Title: N-Acetyl-S-allylcysteine

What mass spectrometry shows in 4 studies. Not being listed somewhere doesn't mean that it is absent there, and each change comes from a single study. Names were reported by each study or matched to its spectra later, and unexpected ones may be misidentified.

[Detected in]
urine (Homo sapiens) [3 studies]
blood plasma (Homo sapiens) [1 study]

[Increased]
blood plasma of healthy omnivorous adult women; 4-day vegetarian diet vs habitual omnivorous diet: 8.5x (n=35)
urine of healthy omnivorous adult women; 4-day vegetarian diet vs habitual omnivorous diet: 9.3x (n=35)